## Homo sapiens Solute carrier family 66 member 2 (SLC66A2)

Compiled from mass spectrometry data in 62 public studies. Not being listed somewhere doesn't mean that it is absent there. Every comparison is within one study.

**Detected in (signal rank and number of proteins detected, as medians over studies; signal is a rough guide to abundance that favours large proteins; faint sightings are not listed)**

- head and neck squamous cell carcinoma tumor — #1800 of 9200 (1 study)
- esophageal epithelium — #1200 of 2500 (1 study)
- blood — #1600 of 3400 (1 study)
- hepatocytes — #1900 of 4000 (4 studies, 1600 to 2100)
- liver — #2400 of 5600 (5 studies, 2300 to 4800)
- neutrophils — #2400 of 5000 (1 study)
- liver spheroids — #2700 of 5900 (1 study)
- sperm — #2800 of 5000 (3 studies, 1800 to 2900)
- neurons — #3100 of 5800 (1 study)
- Merkel cell carcinoma xenograft tumor (Homo sapiens with Mus musculus) — #4200 of 11000 (1 study)
- double-positive cells — #3200 of 5800 (1 study)
- iPSC-derived dopaminergic neurons — #4100 of 8800 (1 study)
- telencephalic organoids — #3400 of 5900 (1 study)
- neural progenitor cells — #3500 of 5700 (1 study)
- HL-60 cells — #3500 of 5700 (1 study)
- MM1 cells — #3700 of 5900 (1 study)
- skin tumor — #4200 of 6500 (1 study)
- proximal tubular epithelial cells — #4300 of 6400 (1 study)
- thoracic aorta — #4500 of 6800 (1 study)
- prefrontal cortex — #5000 of 8500 (1 study)
- ovarian tumor — #5300 of 8900 (1 study)
- Ishikawa cells — #4600 of 6800 (1 study)
- prostate cancer organoids — #4900 of 7100 (1 study)
- IMR-90 cells — #5100 of 7500 (1 study)
- iPSC-derived astrocytes (Homo sapiens with JC polyomavirus) — #5200 of 7600 (1 study)
- MV4-11 cells — #5300 of 8100 (2 studies, 4500 to 6200)
- kidney tubular epithelial cells — #6000 of 9200 (1 study)
- HT-1080 cells — #6000 of 8900 (1 study)
- iPSC-derived macrophages — #6300 of 9100 (1 study)

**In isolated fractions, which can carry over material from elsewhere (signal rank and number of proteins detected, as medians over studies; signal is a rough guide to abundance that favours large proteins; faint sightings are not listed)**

- HEK293T cells, SEC61b-positive ER membrane vesicles — #410 of 1700 (1 study)
- HEK293T cells, REEP5-positive ER membrane vesicles — #930 of 3700 (1 study)
- angular gyrus, sarkosyl-insoluble fraction — #1300 of 7500 (1 study)

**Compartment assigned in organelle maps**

- endoplasmic reticulum — SGBS adipocytes, iNeurons
- peroxisome (UniProt gives membrane) — U2OS cells

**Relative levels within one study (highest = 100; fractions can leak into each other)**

- HCC1187 cells 100, HCC70 cells 80, BT-549 cells 60, HCC1569 cells 55, down to MCF7 cells 39
- HCC1143 cells 100, CAL-51 cells 47, HCC38 cells 46, HCC1419 cells 45, down to MCF7 cells 26
- COG-LL-355h cells 100, COG-LL-394h cells 76, MHH-CALL-4 cells 54, MHH-CALL-2 cells 50, down to PEER cells 14
- fractions of HEK293T cells: REEP5-positive ER membrane vesicles 100, microsomes 14, whole 6
- fractions of HEK293T cells: SEC61b-positive ER membrane vesicles 100, microsomes 15, whole 6

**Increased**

- osteogenic induction for 14 days vs growth medium (day 0), mock control cells — human ASC/TERT1 adipose-derived mesenchymal stem cells carrying an empty vector — 2.8x (n=3)
- cortical organoids (IDMA medium) vs undifferentiated iPSCs — 10-week cortical organoids differentiated from human induced pluripotent stem cells vs human induced pluripotent stem cells (UCLiOO017-A-1 line) — quantified only in IDMA organoid (n=3)
- Torin plus CK2 inhibitor vs Torin alone — cultured human cells (FamC set) — 1.4x (n=4)
- Torin plus ATR inhibitor vs Torin alone — cultured human cells (FamC set) — 1.3x (n=4)
- rosiglitazone vs solvent control — adipocytes differentiated in culture from stromal vascular fraction cells of human subcutaneous adipose tissue — 5.7x (n=7)
- RSL3 vs vehicle (DMSO) — human HT-1080 fibrosarcoma cells — 1.3x (n=3)
- day 1 vs day 0 of neuronal differentiation — H9 human embryonic stem cells differentiating into induced neurons by NGN2 induction — 2.3x (n=2)
- day 2 vs day 0 of neuronal differentiation — H9 human embryonic stem cells differentiating into induced neurons by NGN2 induction — 4.2x (n=2)
- day 4 vs day 0 of neuronal differentiation — H9 human embryonic stem cells differentiating into induced neurons by NGN2 induction — 5x (n=2)
- day 6 vs day 0 of neuronal differentiation — H9 human embryonic stem cells differentiating into induced neurons by NGN2 induction — 6.2x (n=2); this study has 3 more such comparisons
- iPSC-derived endothelial cells (day 21) vs undifferentiated iPSCs — human iPSC-derived endothelial cells vs human induced pluripotent stem cells — quantified only in iEC (n=3)
- hepatocellular carcinoma vs intrahepatic cholangiocarcinoma on normal liver — fresh-frozen tumour tissue from patients with liver or bile duct cancers — 3.6x (n=6)
- 10 nM R1881 vs ethanol vehicle — human LNCaP cells grown in charcoal-stripped serum medium — 1.7x (n=3)
- compound T (48 h) vs DMSO — human LNCaP cells — 2.6x (n=3)
- CL1-5 cell line vs CL1-0 cell line — membrane proteins from human lung adenocarcinoma cell lines — quantified only in CL1-5 (n=3)
- day 120 vs day 40 in hSYN1::dTomato+ neurons — hSYN1::dTomato-positive cells FACS-sorted from telencephalic organoids grown from human H9 dual reporter stem cells — 1.4x (n=3)
- RMC-7977 (168 h) vs DMSO — human PANC-1 pancreatic cancer cells — 1.6x (n=3)
- 500 nM brequinar (7 days) vs DMSO — human PaTu-8902 pancreatic cancer cells — 1.4x (n=3)

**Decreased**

- influenza A virus infection (18 h) vs mock — human A549 cells — quantified only in mock (n=3)
- TGS1 knockdown vs control shRNA — human acute myeloid leukaemia cells — 1.8x (n=3)
- iPSC 201B7 vs parental dermal fibroblasts — human induced pluripotent stem cells 201B7 vs human dermal fibroblasts HDF1388 in culture — quantified only in Fibroblasts (n=3)

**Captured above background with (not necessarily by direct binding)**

- 1 µM XO44 probe vs no probe (DMSO only) — XO44 probe pull-downs from human MV4-11 cells — quantified only in Probe only (n=2)

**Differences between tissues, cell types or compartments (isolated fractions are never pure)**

- membrane/organelle fraction vs cytosol, resting cells — Homo sapiens CD4+ T cells — 4.8x higher (n=3)
- isolated cerebral vessels vs bulk cortical tissue — cortical brain tissue of healthy adult humans — quantified only in Isolated vessels (n=4)
- microsomes vs cell lysate — human HEK293T cells expressing cleavable epitope-tagged SEC61b — 2.4x higher (n=3)
- hSYN1::dTomato+ neurons vs SOX2::EGFP+ progenitors at day 120 — Homo sapiens — 1.3x higher (n=3)

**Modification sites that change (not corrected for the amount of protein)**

- S110 phosphorylation (Q8N2U9): CRP-XL (10 µg/ml, 5 min) vs resting — washed blood platelets from healthy adult volunteers — 2.7x higher (n=5)
- S110 phosphorylation (Q8N2U9): monkeypox virus infection (24 h) vs mock — human foreskin fibroblast HFF-1 cells — quantified only in MPXV 24 h (n=5)
- S110 phosphorylation (Q8N2U9): activation for 6 h vs unstimulated — human Jurkat T cells — 2.5x higher (n=3)
- S110 phosphorylation (Q8N2U9): activation for 18 h vs unstimulated — human Jurkat T cells — 2.8x higher (n=3)
- S110 phosphorylation (Q8N2U9): 10% serum (10 min) vs untreated — human MIA PaCa-2 cells — 1.7x higher (n=4)